Caenorhabditis elegans CELE_Y9C9A.16 (Sulfide:quinone oxidoreductase, mitochondrial) [J7SF87]

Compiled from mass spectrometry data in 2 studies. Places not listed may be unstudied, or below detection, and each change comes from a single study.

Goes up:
whole adult C. elegans worms; daf-2(e1370) vs wild type, both at day 15 of adulthood: quantified only in daf-2 day 15 (n=4)

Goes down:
whole daf-2(e1370) mutant Caenorhabditis elegans larvae; L3 larvae (exiting dauer) vs dauer larvae: quantified only in dauer (n=3)
whole adult C. elegans worms; day 5 vs day 1 of adulthood, wild type: 4.5x (n=4)